== EWSR1 – EWS RNA binding protein 1 in Sus scrofa ==

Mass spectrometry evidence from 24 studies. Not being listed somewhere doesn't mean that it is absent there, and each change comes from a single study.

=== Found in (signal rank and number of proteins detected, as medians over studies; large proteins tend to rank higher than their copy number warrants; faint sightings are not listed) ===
  pancreatic ductal organoids	rank 510 of 8300 (1 study)
  pituitary gland	rank 450 of 6400 (1 study)
  lung	rank 390 of 4600 (1 study)
  lung	rank 540 of 4200 (2 studies, 450 to 630)
  peripheral blood mononuclear cells	rank 450 of 2800 (1 study)
  distal colon	rank 490 of 3200 (1 study)
  proximal colon	rank 530 of 3500 (1 study)
  duodenum	rank 540 of 3500 (1 study)
  granulosa cells	rank 700 of 4300 (1 study)
  airway leukocytes	rank 650 of 2400 (1 study)
  heart left ventricle	rank 800 of 3500 (1 study)
  IPEC-J2 cells (Sus scrofa with Salmonella enterica)	rank 630 of 2100 (1 study)
  pancreas	rank 1200 of 6500 (2 studies, 950 to 1400)
  skeletal muscle	rank 410 of 780 (1 study)
  liver	rank 970 of 3700 (2 studies, 800 to 1100)
  lung lower lobe	rank 910 of 3200 (1 study)
  ileum	rank 960 of 3300 (1 study)
  endometrium	rank 1200 of 5100 (1 study)
  IPEC-J2 cells	rank 830 of 2000 (1 study)
  lung upper lobe	rank 1000 of 2900 (1 study)
  cecum	rank 1500 of 3500 (1 study)
  longissimus dorsi muscle	rank 1800 of 5100 (1 study)
  left atrium	rank 1900 of 5200 (1 study)
  breast	rank 1300 of 2200 (1 study)
  stomach pylorus	rank 1600 of 3000 (1 study)
  right atrium	rank 2100 of 5200 (1 study)
  anterior pituitary cells	rank 2400 of 6400 (1 study)
  right ventricle	rank 2200 of 5000 (1 study)
  left ventricle	rank 2300 of 5000 (1 study)
  jejunum	rank 2300 of 3500 (1 study)

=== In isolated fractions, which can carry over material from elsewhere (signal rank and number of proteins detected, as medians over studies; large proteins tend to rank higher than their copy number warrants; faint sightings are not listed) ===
  heart, extracellular matrix	rank 95 of 530 (1 study)
  kidney, cytosol	rank 300 of 1600 (1 study)

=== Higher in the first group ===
  Duchenne muscular dystrophy model (DMD exon 52 deletion) vs wild type [skeletal muscle (tibialis cranialis) of 3.5-month-old pigs]: 1.7× (n=3)

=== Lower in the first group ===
  6 months vs 0 months old, large-body Lijiang pigs [longissimus dorsi muscle of large-body Lijiang pigs]: 3.5× (n=3)